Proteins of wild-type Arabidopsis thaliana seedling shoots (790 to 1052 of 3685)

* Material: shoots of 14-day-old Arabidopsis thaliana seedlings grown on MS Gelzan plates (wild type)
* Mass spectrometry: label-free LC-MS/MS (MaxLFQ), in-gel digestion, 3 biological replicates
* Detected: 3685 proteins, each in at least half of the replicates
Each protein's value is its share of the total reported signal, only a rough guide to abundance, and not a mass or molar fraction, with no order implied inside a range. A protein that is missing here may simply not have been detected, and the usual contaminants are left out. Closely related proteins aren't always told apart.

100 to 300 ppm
* ABCE2 – ABC transporter E family member 2
* ABCF1 – ABC transporter F family member 1
* ABCI8 – Iron-sulfur cluster assembly SufBD family protein ABCI8, chloroplastic
* ACA8 – Calcium-transporting ATPase 8, plasma membrane-type
* ACC1 – Acetyl-CoA carboxylase 1
* ACCT2 – Acetyl-CoA acetyltransferase 2
* ACLA-1 – ATP-citrate synthase alpha chain protein 1
* ACR12 – ACT domain-containing protein ACR12
* AGD9 – Probable ADP-ribosylation factor GTPase-activating protein AGD9
* AHASS1 – Acetolactate synthase small subunit 1, chloroplastic
* AIM1 – Peroxisomal fatty acid beta-oxidation multifunctional protein AIM1
* ALB3 – Inner membrane protein ALBINO3, chloroplastic
* ALDH7B4 – Aldehyde dehydrogenase family 7 member B4
* APA1 – Aspartic proteinase A1
* APG3 – Peptide chain release factor APG3, chloroplastic
* APM1 – Aminopeptidase M1
* APS2 – ATP sulfurylase 2
* APXT – L-ascorbate peroxidase T, chloroplastic
* ASE2 – Amidophosphoribosyltransferase 2, chloroplastic
* ASN1 – Asparagine synthetase [glutamine-hydrolyzing] 1
* ASPG1 – Protein ASPARTIC PROTEASE IN GUARD CELL 1
* At1g01080 – RNA-binding (RRM/RBD/RNP motifs) family protein
* At1g09620 – Leucine--tRNA ligase, cytoplasmic
* At1g17220 – Translation initiation factor IF-2, chloroplastic
* At1g21440 – At1g21440
* At1g23190 – Probable phosphoglucomutase, cytoplasmic 1
* At1g24360 – 3-oxoacyl-[acyl-carrier-protein] reductase, chloroplastic
* At1g30440 – BTB/POZ domain-containing protein At1g30440
* At1g33590 – Leucine-rich repeat (LRR) family protein
* At1g43190 – Polypyrimidine tract-binding protein homolog 3
* At1g62780 – Dimethylallyl, adenosine tRNA methylthiotransferase
* At1g66430 – Probable fructokinase-6, chloroplastic
* At1g72550 – Phenylalanine--tRNA ligase beta subunit, cytoplasmic
* At1g74260 – Probable phosphoribosylformylglycinamidine synthase, chloroplastic/mitochondrial
* At1g77060 – Carboxyvinyl-carboxyphosphonate phosphorylmutase, chloroplastic
* At1g78820 – EP1-like glycoprotein 1
* At2g19940 – Probable N-acetyl-gamma-glutamyl-phosphate reductase, chloroplastic
* At2g21870 – Probable ATP synthase 24 kDa subunit, mitochondrial
* At2g33210 – Chaperonin CPN60-like 1, mitochondrial
* At2g45300 – 3-phosphoshikimate 1-carboxyvinyltransferase, chloroplastic
* At3g08030 – Uncharacterized protein At3g08030
* At3g12390 – Nascent polypeptide-associated complex subunit alpha-like protein 1
* At3g47070 – Uncharacterized protein At3g47070
* At3g49470 – Nascent polypeptide-associated complex subunit alpha-like protein 2
* At3g55410 – 2-oxoglutarate dehydrogenase, E1 subunit-like protein
* At3g62120 – Proline--tRNA ligase, cytoplasmic
* At4g09040 – Uncharacterized protein AT4g09040
* At4g10300 – (S)-ureidoglycine aminohydrolase cupin domain-containing protein
* At4g13780 – Methionine--tRNA ligase, cytoplasmic
* At4g18440 – Adenylosuccinate lyase
* At4g19880 – Uncharacterized protein At4g19880
* At4g22670 – FAM10 family protein At4g22670
* At4g24830 – Argininosuccinate synthase, chloroplastic
* At4g30310 – FGGY carbohydrate kinase domain-containing protein
* At5g05010 – Coatomer subunit delta
* At5g13850 – Nascent polypeptide-associated complex subunit alpha-like protein 3
* At5g20950 – Beta-D-glucan exohydrolase-like protein
* At5g24690 – Uncharacterized protein At5g24690
* At5g55070 – Dihydrolipoyllysine-residue succinyltransferase component of 2-oxoglutarate dehydrogenase complex 1, mitochondrial
* AtHBP1 – cytosolic heme (tetrapyrrole) binding protein 1, haem-binding protein 1
* ATPC – ATP synthase subunit gamma, mitochondrial
* ATS1 – Glycerol-3-phosphate acyltransferase, chloroplastic
* ATSEH – soluble epoxide hydrolase
* BETAB-AD – Beta-adaptin-like protein B
* BFA1 – BIOGENESIS FACTOR REQUIRED FOR ATP SYNTHASE 1
* BGAL8 – Beta-galactosidase 8
* CCT5 – T-complex protein 1 subunit epsilon
* CCT7 – T-complex protein 1 subunit eta
* CER2 – Protein ECERIFERUM 2
* CGR2 – Probable pectin methylesterase CGR2
* CIB22 – NADH dehydrogenase [ubiquinone] 1 beta subcomplex subunit 9
* CLPP3 – ATP-dependent Clp protease proteolytic subunit 3, chloroplastic
* CYP19-3 – Peptidyl-prolyl cis-trans isomerase CYP19-3
* CYP28 – Peptidyl-prolyl cis-trans isomerase CYP28, chloroplastic
* CYT1 – Mannose-1-phosphate guanylyltransferase 1
* DAP1 – M18 aspartyl aminopeptidase2
* DAPF – Diaminopimelate epimerase, chloroplastic
* DEGP1 – Protease Do-like 1, chloroplastic
* DHAR3 – Glutathione S-transferase DHAR3, chloroplastic
* DIM – Delta(24)-sterol reductase
* DRP1A – Phragmoplastin DRP1A
* DVR – Divinyl chlorophyllide a 8-vinyl-reductase, chloroplastic
* EMB3147 – EMBRYO DEFECTIVE 3147, malonyl CoA-ACP malonyltransferase
* ENODL2 – Early nodulin-like protein 2
* EPSPS – 5-enolpyruvylshikimate-3-phosphate synthase
* ERF1-2 – Eukaryotic peptide chain release factor subunit 1-2
* EXL2 – Protein EXORDIUM-like 2
* EXPA6 – Expansin-A6
* FAD6 – Omega-6 fatty acid desaturase, chloroplastic
* FAP1 – Fatty-acid-binding protein 1
* FIB1 – rRNA 2'-O-methyltransferase fibrillarin 1
* FKBP18 – Peptidyl-prolyl cis-trans isomerase FKBP18, chloroplastic
* FKBP62 – Peptidyl-prolyl cis-trans isomerase FKBP62
* FLAP1 – FLUCTUATING-LIGHT-ACCLIMATION protein 1, chloroplastic
* FMT – Clustered mitochondria protein
* FNRL – FERREDOXIN-NADP(+) OXIDOREDUCTASE -LIKE
* FQR1 – NAD(P)H dehydrogenase (quinone) FQR1
* G6PD1 – Glucose-6-phosphate 1-dehydrogenase 1, chloroplastic
* GCD3 – GlcCer-degrading enzyme (glucosylceramidase) 3
* GDI1 – Guanosine nucleotide diphosphate dissociation inhibitor 1
* GDI2 – Guanosine nucleotide diphosphate dissociation inhibitor 2
* GLX2-2 – Hydroxyacylglutathione hydrolase cytoplasmic
* GLYR2 – Glyoxylate/succinic semialdehyde reductase 2, chloroplastic
* GSM2 – Glc-hypersensitive mutant 2, transaldolase 2
* GSTF10 – Glutathione S-transferase F10
* GSTF8 – Glutathione S-transferase F8, chloroplastic
* GSTL3 – Glutathione S-transferase L3
* GSTU5 – Glutathione S-transferase U5
* GWD3 – Phosphoglucan, water dikinase, chloroplastic
* HCAR – 7-hydroxymethyl chlorophyll a reductase, chloroplastic
* HCF101 – Fe-S cluster assembly factor HCF101, chloroplastic
* HEXO1 – Beta-hexosaminidase 1
* HISN1B – ATP phosphoribosyltransferase 2, chloroplastic
* HISN8 – Histidinol dehydrogenase, chloroplastic
* HMGS – Hydroxymethylglutaryl-CoA synthase
* HPR2 – Glyoxylate/hydroxypyruvate reductase A HPR2
* HSP70-15 – Heat shock 70 kDa protein 15
* HSP70-4 – Heat shock 70 kDa protein 4
* IMB3 – EMBRYO DEFECTIVE 2734, (karyopherin enabling the transport of the cytoplasmic HYL1
* IMPA2 – Importin subunit alpha-2
* IPP1 – Isopentenyl-diphosphate Delta-isomerase I, chloroplastic
* IPP2 – Isopentenyl-diphosphate Delta-isomerase II, chloroplastic
* ISA3 – Isoamylase 3, chloroplastic
* KIN14A – Kinesin-like protein KIN-14A
* KJC1 – KONJAC 1
* LACS4 – Long chain acyl-CoA synthetase 4
* LACS9 – Long chain acyl-CoA synthetase 9, chloroplastic
* LEC – Lectin-like protein LEC
* LHCB4.3 – Chlorophyll a-b binding protein CP29.3, chloroplastic
* LPA3 – Protein LPA3
* LPD2 – Dihydrolipoyl dehydrogenase 2, mitochondrial
* MIK2 – MDIS1-interacting receptor like kinase 2
* ML3 – MD-2-related lipid-recognition protein 3
* MORF5 – Multiple organellar RNA editing factor 5, chloroplastic/mitochondrial
* MPC1 – Mitochondrial pyruvate carrier 1
* MPPalpha1 – Probable mitochondrial-processing peptidase subunit alpha-1, mitochondrial
* MSD1 – Superoxide dismutase [Mn] 1, mitochondrial
* MTHFR2 – Methylenetetrahydrofolate reductase (NADH) 2
* NAA15 – N-terminal acetyltransferase A complex auxiliary subunit NAA15
* NUDT3 – Nudix hydrolase 3
* NUP155 – Nuclear pore complex protein NUP155
* OHP2 – Light-harvesting complex-like protein OHP2, chloroplastic
* OMT1 – Flavone 3'-O-methyltransferase 1
* PAF1 – Proteasome subunit alpha type-1-A
* PAG1 – Proteasome subunit alpha type-3
* PAP12 – Probable plastid-lipid-associated protein 12, chloroplastic
* PAP26 – Bifunctional purple acid phosphatase 26
* PATL4 – Patellin-4
* PBC1 – Proteasome subunit beta type-3-A
* PBD1 – Proteasome subunit beta type-2-A
* PCK1 – Phosphoenolpyruvate carboxykinase (ATP) 1
* PDS – 15-cis-phytoene desaturase, chloroplastic/chromoplastic
* PER32 – Peroxidase 32
* PER34 – Peroxidase 34
* PEX11D – Peroxisomal membrane protein 11D
* PFD3 – Prefoldin subunit 3
* PFP-ALPHA1 – Pyrophosphate--fructose 6-phosphate 1-phosphotransferase subunit alpha 1
* PFP-BETA1 – Pyrophosphate--fructose 6-phosphate 1-phosphotransferase subunit beta 1
* PGD1 – 6-phosphogluconate dehydrogenase, decarboxylating 1, chloroplastic
* PGD2 – 6-phosphogluconate dehydrogenase, decarboxylating 2
* PGD3 – 6-phosphogluconate dehydrogenase, decarboxylating 3, chloroplastic
* PIP – Proline iminopeptidase
* PIP2-2 – Aquaporin PIP2-2
* PIP2-7 – Aquaporin PIP2-7
* PMM – Phosphomannomutase
* PNP1 – Polyribonucleotide nucleotidyltransferase 1, chloroplastic
* PNSB2 – Photosynthetic NDH subunit of subcomplex B 2, chloroplastic
* PNSL1 – Photosynthetic NDH subunit of lumenal location 1, chloroplastic
* PP2A3 – Serine/threonine-protein phosphatase PP2A-3 catalytic subunit
* PP2AA3 – Serine/threonine-protein phosphatase 2A 65 kDa regulatory subunit A gamma isoform
* PPD6 – PsbP domain-containing protein 6, chloroplastic
* PPL1 – PsbP-like protein 1, chloroplastic
* PRS4 – Ribose-phosphate pyrophosphokinase 4
* PTI11 – PTI1-like tyrosine-protein kinase 1
* PYL1 – Abscisic acid receptor PYL1
* RABA4B – Ras-related protein RABA4b
* RABD2A – Ras-related protein RABD2a
* RGGB – RGG repeats nuclear RNA binding protein B
* RGGC – RGG repeats nuclear RNA binding protein C
* RGP2 – UDP-arabinopyranose mutase 2
* RIQ1
* RIQ2
* RNJ – Ribonuclease J
* RPL13AA – Large ribosomal subunit protein uL13z
* RPL13D – Large ribosomal subunit protein eL13x
* rpl22 – Large ribosomal subunit protein uL22c
* RPL28C – Large ribosomal subunit protein eL28y
* RPL30B – Large ribosomal subunit protein eL30y
* RPL36B – Large ribosomal subunit protein eL36y
* RPL4 – Large ribosomal subunit protein uL4c
* RPL8C – Large ribosomal subunit protein uL2x
* RPN10 – 26S proteasome non-ATPase regulatory subunit 4 homolog
* RPN11 – 26S proteasome non-ATPase regulatory subunit 14 homolog
* RPN2 – Dolichyl-diphosphooligosaccharide--protein glycosyltransferase subunit 2
* rpoC1 – DNA-directed RNA polymerase subunit beta'
* RPS10C – Small ribosomal subunit protein eS10x
* RPS12A – Small ribosomal subunit protein eS12z
* RPS13 – Small ribosomal subunit protein uS13c
* rps14 – Small ribosomal subunit protein uS14c
* RPS15AD – Small ribosomal subunit protein uS8x
* RPS23A – Small ribosomal subunit protein uS12z
* RPS27AB – Ubiquitin-ribosomal protein eS31y fusion protein
* RPS27D – Small ribosomal subunit protein eS27w
* RPS2A – Small ribosomal subunit protein uS5z
* RPT1A – 26S proteasome regulatory subunit 7 homolog A
* RPT2B – 26S proteasome regulatory subunit 4 homolog B
* RPT3 – 26S proteasome regulatory subunit 6B homolog
* RPT4A – 26S proteasome regulatory subunit 10B homolog A
* SAD2 – Importin beta-like SAD2
* SAP2 – secreted aspartic protease 2
* SEC23F – Protein transport protein SEC23 F
* SECA1 – Protein translocase subunit SECA1, chloroplastic
* SOT18 – Cytosolic sulfotransferase 18
* SQD1 – UDP-sulfoquinovose synthase, chloroplastic
* SS3 – Starch synthase 3, chloroplastic/amyloplastic
* SSL12 – Protein STRICTOSIDINE SYNTHASE-LIKE 12
* SSL9 – Protein STRICTOSIDINE SYNTHASE-LIKE 9
* SYNC1 – Asparagine--tRNA ligase, cytoplasmic 1
* TAT – Tyrosine aminotransferase
* THFS – Formate--tetrahydrofolate ligase
* TIF3C1 – Eukaryotic translation initiation factor 3 subunit C
* TIF3H1 – Eukaryotic translation initiation factor 3 subunit H
* TIF3I1 – Eukaryotic translation initiation factor 3 subunit I
* TPS7 – Probable alpha,alpha-trehalose-phosphate synthase [UDP-forming] 7
* TUBA6 – Tubulin alpha-6 chain
* UBP6 – Ubiquitin carboxyl-terminal hydrolase 6
* UCRQ-1 – Cytochrome b-c1 complex subunit 8-1, mitochondrial
* UGD3 – UDP-glucose 6-dehydrogenase 3
* UGT74B1 – UDP-glycosyltransferase 74B1
* VDE1 – Violaxanthin de-epoxidase, chloroplastic
* VHA-B2 – V-type proton ATPase subunit B2
* VHA-D – V-type proton ATPase subunit D
* VHA-d1 – V-type proton ATPase subunit d1
* VIPP1 – Membrane-associated protein VIPP1, chloroplastic
* VSR4 – Vacuolar-sorting receptor 4
* WHY3 – Single-stranded DNA-binding protein WHY3, chloroplastic
* XYLA – Xylose isomerase

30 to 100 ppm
* 4CL1 – 4-coumarate--CoA ligase 1
* AQI – aquaporin interactor
* At1g32220 – Uncharacterized protein At1g32220, chloroplastic
* At3g17020 – AT3g17020/K14A17_14
* At4g10320 – Isoleucine--tRNA ligase, cytoplasmic
* BGAL1 – Beta-galactosidase 1
* CBF5 – H/ACA ribonucleoprotein complex subunit 4
* CHLG – Chlorophyll synthase, chloroplastic
* CLPC2 – Chaperone protein ClpC2, chloroplastic
* DRT102 – DNA damage-repair/toleration protein DRT102
* emb2004 – embryo defective 2004
* GDPDL3 – Glycerophosphodiester phosphodiesterase GDPDL3
* GLPK – Glycerol kinase
* HISN1A – ATP phosphoribosyltransferase 1, chloroplastic
* OVA2 – Isoleucine--tRNA ligase, chloroplastic/mitochondrial
* PATL3 – Patellin-3
* PCNA – Proliferating cellular nuclear antigen 1
* PGR5 – Protein PROTON GRADIENT REGULATION 5, chloroplastic
* PHOT2 – Phototropin-2
* RABA1B – Ras-related protein RABA1b
* SAMC1 – S-adenosylmethionine carrier 1, chloroplastic/mitochondrial
* SAP1 – secreted aspartic protease 1
* SHM3 – Serine hydroxymethyltransferase 3, chloroplastic
* STR1 – Thiosulfate/3-mercaptopyruvate sulfurtransferase 1, mitochondrial
* VTE1 – Tocopherol cyclase, chloroplastic
* XCT – Protein XAP5 CIRCADIAN TIMEKEEPER